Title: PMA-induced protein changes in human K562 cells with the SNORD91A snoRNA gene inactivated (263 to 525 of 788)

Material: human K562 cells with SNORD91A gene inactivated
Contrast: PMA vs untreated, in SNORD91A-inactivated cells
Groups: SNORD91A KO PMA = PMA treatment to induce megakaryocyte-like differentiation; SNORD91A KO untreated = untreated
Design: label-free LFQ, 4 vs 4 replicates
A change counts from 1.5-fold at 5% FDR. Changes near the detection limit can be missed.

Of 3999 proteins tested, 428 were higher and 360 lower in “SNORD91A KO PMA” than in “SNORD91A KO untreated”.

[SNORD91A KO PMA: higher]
symbol	protein	fold	consistent_replicates
GATD3	Glutamine amidotransferase-like class 1 domain-containing protein 3, mitochondrial	2.1x	4/4
FRRS1	Ferric-chelate reductase 1	2.1x	4/4
CMIP	C-Maf-inducing protein	2.1x	4/4
HP1BP3	Heterochromatin protein 1-binding protein 3	2.1x	4/4
MYH9	Myosin-9	2.1x	4/4
EHD2	EH domain-containing protein 2	2.1x	4/4
STAT2	Signal transducer and activator of transcription 2	2.1x	4/4
INPPL1	Phosphatidylinositol 3,4,5-trisphosphate 5-phosphatase 2	2.1x	4/4
PYGL	Glycogen phosphorylase, liver form	2.1x	4/4
DPP7	Dipeptidyl peptidase 2	2.1x	4/4
ACAA2	3-ketoacyl-CoA thiolase, mitochondrial	2.1x	4/4
NOSTRIN	Nostrin	2.1x	4/4
TGM2	Protein-glutamine gamma-glutamyltransferase 2	2.1x	4/4
FAM20B	Glycosaminoglycan xylosylkinase	2x	4/4
NDUFS4	NADH dehydrogenase [ubiquinone] iron-sulfur protein 4, mitochondrial	2x	4/4
ARL15	ADP-ribosylation factor-like protein 15	2x	4/4
ALDOC	Fructose-bisphosphate aldolase C	2x	4/4
ENO2	Gamma-enolase	2x	4/4
LASP1	LIM and SH3 domain protein 1	2x	4/4
TST	Thiosulfate sulfurtransferase	2x	4/4
FDXR	NADPH:adrenodoxin oxidoreductase, mitochondrial	2x	4/4
FLNC	Filamin-C	2x	4/4
S100A11	Protein S100-A11	2x	4/4
PFKFB2	6-phosphofructo-2-kinase/fructose-2,6-bisphosphatase 2	2x	4/4
TES	Testin	2x	4/4
KLC4	Kinesin light chain 4	2x	4/4
RUSF1	RUS family member 1	2x	4/4
MYO1C	Unconventional myosin-Ic	2x	4/4
GUSB	Beta-glucuronidase	2x	4/4
SH3BGRL3	SH3 domain-binding glutamic acid-rich-like protein 3	2x	4/4
ALDH2	Aldehyde dehydrogenase, mitochondrial	2x	4/4
LAMTOR3	Ragulator complex protein LAMTOR3	2x	4/4
NIPSNAP1	Protein NipSnap homolog 1	2x	4/4
NDUFB8	NADH dehydrogenase [ubiquinone] 1 beta subcomplex subunit 8, mitochondrial	2x	4/4
RTN4	Reticulon-4	2x	4/4
LAMP2	Lysosome-associated membrane glycoprotein 2	2x	4/4
FLOT2	Flotillin-2	2x	4/4
UGDH	UDP-glucose 6-dehydrogenase	1.9x	4/4
PTPN7	Tyrosine-protein phosphatase non-receptor type 7	1.9x	4/4
TRIM23	E3 ubiquitin-protein ligase TRIM23	1.9x	4/4
ATP5IF1	ATPase inhibitor, mitochondrial	1.9x	4/4
SQLE	Squalene monooxygenase	1.9x	4/4
SLC25A20	Mitochondrial carnitine/acylcarnitine carrier protein	1.9x	4/4
ECI1	Enoyl-CoA delta isomerase 1, mitochondrial	1.9x	4/4
OXSM	3-oxoacyl-[acyl-carrier-protein] synthase, mitochondrial	1.9x	4/4
SEPTIN5	Septin-5	1.9x	4/4
ACADSB	Short/branched chain specific acyl-CoA dehydrogenase, mitochondrial	1.9x	4/4
H1-10	Histone H1.10	1.9x	4/4
PHGDH	D-3-phosphoglycerate dehydrogenase	1.9x	4/4
TP53BP1	TP53-binding protein 1	1.9x	4/4
ETFA	Electron transfer flavoprotein subunit alpha, mitochondrial	1.9x	4/4
MACROH2A1	Core histone macro-H2A.1	1.9x	4/4
VCL	Vinculin	1.9x	4/4
SLC25A24	Mitochondrial adenyl nucleotide antiporter SLC25A24	1.9x	4/4
ITGB5	Integrin beta-5	1.9x	4/4
HMGN2/HMGN3	Non-histone chromosomal protein HMG-17	1.9x	4/4
GMFG	Glia maturation factor gamma	1.9x	4/4
PLEC	Plectin	1.9x	4/4
MACROD1	ADP-ribose glycohydrolase MACROD1	1.9x	4/4
Mgu	Uroporphyrinogen-III synthase	1.9x	4/4
PPOX	Protoporphyrinogen oxidase	1.9x	4/4
ATP6V0C	V-type proton ATPase 16 kDa proteolipid subunit c	1.9x	4/4
ECH1	Delta(3,5)-Delta(2,4)-dienoyl-CoA isomerase, mitochondrial	1.9x	4/4
RAP2B	Ras-related protein Rap-2b	1.9x	4/4
YIF1A	Protein YIF1A	1.9x	2/2
TUBB3	Tubulin beta-3 chain	1.9x	4/4
FUNDC2	FUN14 domain-containing protein 2	1.9x	4/4
SEC22B	Vesicle-trafficking protein SEC22b	1.9x	4/4
ACO2	Aconitate hydratase, mitochondrial	1.9x	4/4
CAP1	Adenylyl cyclase-associated protein 1	1.9x	4/4
HMGN1	Non-histone chromosomal protein HMG-14	1.9x	4/4
MT-ND4	NADH-ubiquinone oxidoreductase chain 4	1.9x	4/4
UQCRFS1/UQCRFS1P1	Cytochrome b-c1 complex subunit Rieske, mitochondrial	1.9x	4/4
NDUFA13	NADH dehydrogenase [ubiquinone] 1 alpha subcomplex subunit 13	1.9x	4/4
MGST3	Glutathione S-transferase 3, mitochondrial	1.9x	4/4
GDI1	Rab GDP dissociation inhibitor alpha	1.9x	4/4
PCTP	Phosphatidylcholine transfer protein	1.9x	2/2
HADHB	Trifunctional enzyme subunit beta, mitochondrial	1.9x	4/4
STOM	Stomatin	1.9x	4/4
XPR1	Solute carrier family 53 member 1	1.9x	4/4
ABHD10	Palmitoyl-protein thioesterase ABHD10, mitochondrial	1.8x	4/4
SLC25A11	Mitochondrial 2-oxoglutarate/malate carrier protein	1.8x	4/4
GK/GK3	Glycerol kinase	1.8x	4/4
CPPED1	Serine/threonine-protein phosphatase CPPED1	1.8x	4/4
TFR2	Transferrin receptor protein 2	1.8x	4/4
MRPS11	Small ribosomal subunit protein uS11m	1.8x	4/4
FN3K	Fructosamine-3-kinase	1.8x	4/4
FERMT3	Fermitin family homolog 3	1.8x	4/4
PDHB	Pyruvate dehydrogenase E1 component subunit beta, mitochondrial	1.8x	4/4
UQCRC1	Cytochrome b-c1 complex subunit 1, mitochondrial	1.8x	4/4
GLUD1	Glutamate dehydrogenase 1, mitochondrial	1.8x	4/4
UBXN6	UBX domain-containing protein 6	1.8x	4/4
CPT2	Carnitine O-palmitoyltransferase 2, mitochondrial	1.8x	4/4
ABCB6	ATP-binding cassette sub-family B member 6	1.8x	4/4
VPS41	Vacuolar protein sorting-associated protein 41 homolog	1.8x	4/4
TMOD1	Tropomodulin-1	1.8x	4/4
ZNF22	Zinc finger protein 22	1.8x	4/4
CPD	Carboxypeptidase D	1.8x	4/4
PTK2B	Protein-tyrosine kinase 2-beta	1.8x	4/4
CHCHD2/CHCHD2P9	Coiled-coil-helix-coiled-coil-helix domain-containing protein 2	1.8x	4/4
SPATS2L	SPATS2-like protein	1.8x	4/4
MT-ND5	NADH-ubiquinone oxidoreductase chain 5	1.8x	4/4
GLUD2	Glutamate dehydrogenase 2, mitochondrial	1.8x	4/4
OGDH	2-oxoglutarate dehydrogenase complex component E1	1.8x	4/4
LIMS1	LIM and senescent cell antigen-like-containing domain protein 1	1.8x	4/4
CYCS	Cytochrome c	1.8x	4/4
UQCRC2	Cytochrome b-c1 complex subunit 2, mitochondrial	1.8x	4/4
ERGIC3	Endoplasmic reticulum-Golgi intermediate compartment protein 3	1.8x	4/4
HIBADH	3-hydroxyisobutyrate dehydrogenase, mitochondrial	1.8x	4/4
ARHGAP6	Rho GTPase-activating protein 6	1.8x	4/4
TDRKH	Tudor and KH domain-containing protein	1.8x	4/4
AK3	GTP:AMP phosphotransferase AK3, mitochondrial	1.8x	4/4
ACOT9	Acyl-coenzyme A thioesterase 9, mitochondrial	1.8x	4/4
MTHFR	Methylenetetrahydrofolate reductase (NADPH)	1.8x	4/4
RAC2	Ras-related C3 botulinum toxin substrate 2	1.8x	4/4
NPC2	NPC intracellular cholesterol transporter 2	1.8x	4/4
SNAP23	Synaptosomal-associated protein 23	1.8x	4/4
TRAM1	Translocating chain-associated membrane protein 1	1.7x	4/4
HADHA	Trifunctional enzyme subunit alpha, mitochondrial	1.7x	4/4
MRPS14	Small ribosomal subunit protein uS14m	1.7x	4/4
COQ6	Ubiquinone biosynthesis monooxygenase COQ6, mitochondrial	1.7x	4/4
TARS2	Threonine--tRNA ligase, mitochondrial	1.7x	4/4
PDIA5	Protein disulfide-isomerase A5	1.7x	4/4
GBE1	1,4-alpha-glucan-branching enzyme	1.7x	4/4
TLN1	Talin-1	1.7x	4/4
THNSL1	Threonine synthase-like 1	1.7x	4/4
BCAT2	Branched-chain-amino-acid aminotransferase, mitochondrial	1.7x	4/4
UQCRB	Cytochrome b-c1 complex subunit 7	1.7x	4/4
P4HA1	Prolyl 4-hydroxylase subunit alpha-1	1.7x	4/4
GLYR1	Cytokine-like nuclear factor N-PAC	1.7x	4/4
CORO1A	Coronin-1A	1.7x	4/4
GOLT1B	Vesicle transport protein GOT1B	1.7x	4/4

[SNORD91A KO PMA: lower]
symbol	protein_name	fold	consistent_replicates
SRPK1	SRSF protein kinase 1	1.9x	4/4
CHEK1	Serine/threonine-protein kinase Chk1	1.9x	3/3
GINS3	DNA replication complex GINS protein PSF3	1.9x	3/3
HK2	Hexokinase-2	1.9x	4/4
QTRT1	Queuine tRNA-ribosyltransferase catalytic subunit 1	1.9x	4/4
AURKB	Aurora kinase B	1.9x	4/4
SMC4	Structural maintenance of chromosomes protein 4	1.9x	4/4
ANAPC7	Anaphase-promoting complex subunit 7	1.9x	4/4
HAUS6	HAUS augmin-like complex subunit 6	1.9x	2/2
TRMT112	Multifunctional methyltransferase subunit TRM112-like protein	1.9x	4/4
SYAP1	Synapse-associated protein 1	1.9x	4/4
ABCF2	ATP-binding cassette sub-family F member 2	1.9x	4/4
DCUN1D5	DCN1-like protein 5	1.9x	4/4
AGPS	Alkyldihydroxyacetonephosphate synthase, peroxisomal	1.9x	4/4
NAF1	H/ACA ribonucleoprotein complex non-core subunit NAF1	1.9x	4/4
NUDC	Nuclear migration protein nudC	1.9x	4/4
RFC3	Replication factor C subunit 3	1.9x	4/4
URM1	Ubiquitin-related modifier 1	1.9x	3/3
PCNA	Proliferating cell nuclear antigen	1.9x	4/4
DDX55	ATP-dependent RNA helicase DDX55	1.8x	4/4
SPTB	Spectrin beta chain, erythrocytic	1.8x	4/4
CDC27	Cell division cycle protein 27 homolog	1.8x	4/4
POLD2	DNA polymerase delta subunit 2	1.8x	4/4
RCN2	Reticulocalbin-2	1.8x	4/4
PRMT3	Protein arginine N-methyltransferase 3	1.8x	4/4
CTPS1	CTP synthase 1	1.8x	4/4
RTN1	Reticulon-1	1.8x	2/2
PPAT	Amidophosphoribosyltransferase	1.8x	4/4
CHUK	Inhibitor of nuclear factor kappa-B kinase subunit alpha	1.8x	4/4
IMPDH1	Inosine-5'-monophosphate dehydrogenase 1	1.8x	4/4
MCMBP	Mini-chromosome maintenance complex-binding protein	1.8x	4/4
DNMT1	DNA (cytosine-5)-methyltransferase 1	1.8x	4/4
TTI1	TELO2-interacting protein 1 homolog	1.8x	4/4
MARCKSL1	MARCKS-related protein	1.8x	4/4
CAD	Multifunctional protein CAD	1.8x	4/4
MAP3K4	Mitogen-activated protein kinase kinase kinase 4	1.8x	4/4
WDHD1	WD repeat and HMG-box DNA-binding protein 1	1.8x	4/4
PDCD5	Programmed cell death protein 5	1.8x	4/4
GUK1	Guanylate kinase	1.8x	4/4
MDN1	Midasin	1.8x	4/4
CNOT6L/CNOT6	CCR4-NOT transcription complex subunit 6-like	1.8x	2/2
EEF2K	Eukaryotic elongation factor 2 kinase	1.8x	4/4
CDK2	Cyclin-dependent kinase 2	1.8x	4/4
RPLP2	Large ribosomal subunit protein P2	1.8x	4/4
EEF1D	Elongation factor 1-delta	1.8x	4/4
NCAPH	Condensin complex subunit 2	1.8x	4/4
UBE2O	(E3-independent) E2 ubiquitin-conjugating enzyme	1.8x	4/4
GART	Trifunctional purine biosynthetic protein adenosine-3	1.8x	4/4
PKMYT1	Membrane-associated tyrosine- and threonine-specific cdc2-inhibitory kinase	1.8x	3/3
SPC25	Kinetochore protein Spc25	1.8x	3/3
TXLNG	Gamma-taxilin	1.8x	4/4
CDK7	Cyclin-dependent kinase 7	1.8x	4/4
USP10	Ubiquitin carboxyl-terminal hydrolase 10	1.8x	4/4
UBE2E3/UBE2E2	Ubiquitin-conjugating enzyme E2 E3	1.8x	3/3
CFAP298	Cilia- and flagella-associated protein 298	1.7x	4/4
IRGQ	Immunity-related GTPase family Q protein	1.7x	4/4
TRIP13	Pachytene checkpoint protein 2 homolog	1.7x	4/4
THUMPD3	tRNA (guanine(6)-N(2))-methyltransferase THUMP3	1.7x	4/4
SEPTIN2	Septin-2	1.7x	4/4
PDCL3	Phosducin-like protein 3	1.7x	3/3
INCENP	Inner centromere protein	1.7x	3/3
RBM45	RNA-binding protein 45	1.7x	3/3
TMEM161A	Transmembrane protein 161A	1.7x	4/4
HSPH1	Heat shock protein 105 kDa	1.7x	4/4
EIF4B	Eukaryotic translation initiation factor 4B	1.7x	4/4
RIOX2	Ribosomal oxygenase 2	1.7x	3/3
KPNA1	Importin subunit alpha-5	1.7x	4/4
RRP15	RRP15-like protein	1.7x	4/4
XPO6	Exportin-6	1.7x	3/3
POLR1G	DNA-directed RNA polymerase I subunit RPA34	1.7x	4/4
POLD1	DNA polymerase delta catalytic subunit	1.7x	4/4
CNN2	Calponin-2	1.7x	4/4
C9orf78	Splicing factor C9orf78	1.7x	4/4
SDAD1	Protein SDA1 homolog	1.7x	4/4
AQR	RNA helicase aquarius	1.7x	4/4
EIF3B	Eukaryotic translation initiation factor 3 subunit B	1.7x	4/4
CNOT7	CCR4-NOT transcription complex subunit 7	1.7x	4/4
NSUN5	28S rRNA (cytosine-C(5))-methyltransferase	1.7x	4/4
GINS4	DNA replication complex GINS protein SLD5	1.7x	3/3
ABCD3	ATP-binding cassette sub-family D member 3	1.7x	4/4
DDX21	Nucleolar RNA helicase 2	1.7x	4/4
AK6	Adenylate kinase isoenzyme 6	1.7x	4/4
CDCA8	Borealin	1.7x	3/3
PEF1	Peflin	1.7x	2/2
ATAD2	ATPase family AAA domain-containing protein 2	1.7x	4/4
PHAX	Phosphorylated adapter RNA export protein	1.7x	4/4
EIF3F	Eukaryotic translation initiation factor 3 subunit F	1.7x	4/4
NT5DC1	5'-nucleotidase domain-containing protein 1	1.7x	4/4
HINT1	Adenosine 5'-monophosphoramidase HINT1	1.7x	4/4
TSR1	Pre-rRNA-processing protein TSR1 homolog	1.7x	4/4
SMC2	Structural maintenance of chromosomes protein 2	1.7x	4/4
TTI2	TELO2-interacting protein 2	1.7x	2/2
PAICS	Bifunctional phosphoribosylaminoimidazole carboxylase/phosphoribosylaminoimidazole succinocarboxamide synthetase	1.7x	4/4
BIRC6	Dual E2 ubiquitin-conjugating enzyme/E3 ubiquitin-protein ligase BIRC6	1.7x	4/4
LSG1	Large subunit GTPase 1 homolog	1.7x	4/4
SIRT1	NAD-dependent protein deacetylase sirtuin-1	1.7x	3/3
MBD3	Methyl-CpG-binding domain protein 3	1.7x	4/4
UBR3	E3 ubiquitin-protein ligase UBR3	1.7x	4/4
CACYBP	Calcyclin-binding protein	1.7x	4/4
USP3	Ubiquitin carboxyl-terminal hydrolase 3	1.7x	4/4
CKAP5	Cytoskeleton-associated protein 5	1.7x	4/4
ARMC6	Armadillo repeat-containing protein 6	1.7x	4/4
EIF4G1	Eukaryotic translation initiation factor 4 gamma 1	1.6x	4/4
UMPS	Uridine 5'-monophosphate synthase	1.6x	4/4
DUSP9	Dual specificity protein phosphatase 9	1.6x	2/2
UHRF1	E3 ubiquitin-protein ligase UHRF1	1.6x	4/4
PPA1	Inorganic pyrophosphatase	1.6x	4/4
RPIA	Ribose-5-phosphate isomerase	1.6x	4/4
TBCD	Tubulin-specific chaperone D	1.6x	4/4
PPIL2	RING-type E3 ubiquitin-protein ligase PPIL2	1.6x	4/4
STMN1	Stathmin	1.6x	4/4
ASCC1	Activating signal cointegrator 1 complex subunit 1	1.6x	4/4
PDCD2L	Programmed cell death protein 2-like	1.6x	4/4
TELO2	Telomere length regulation protein TEL2 homolog	1.6x	4/4
IPO5	Importin-5	1.6x	4/4
CMSS1	Protein CMSS1	1.6x	3/3
NRDC	Nardilysin	1.6x	4/4
MSH6	DNA mismatch repair protein Msh6	1.6x	4/4
FADS1	Acyl-CoA (8-3)-desaturase	1.6x	4/4
DNAJC7	DnaJ homolog subfamily C member 7	1.6x	4/4
RPLP1	Large ribosomal subunit protein P1	1.6x	4/4
SLC4A1AP	Kanadaptin	1.6x	4/4
DRG2	Developmentally-regulated GTP-binding protein 2	1.6x	4/4
SBNO1	Protein strawberry notch homolog 1	1.6x	4/4
ITCH	E3 ubiquitin-protein ligase Itchy homolog	1.6x	4/4
EIF2B3	Translation initiation factor eIF2B subunit gamma	1.6x	4/4
PPP1CC	Serine/threonine-protein phosphatase PP1-gamma catalytic subunit	1.6x	4/4
BAZ1A	Bromodomain adjacent to zinc finger domain protein 1A	1.6x	4/4
NUDCD3	NudC domain-containing protein 3	1.6x	4/4
SPN	Leukosialin	1.6x	4/4
PEX14	Peroxisomal membrane protein PEX14	1.6x	4/4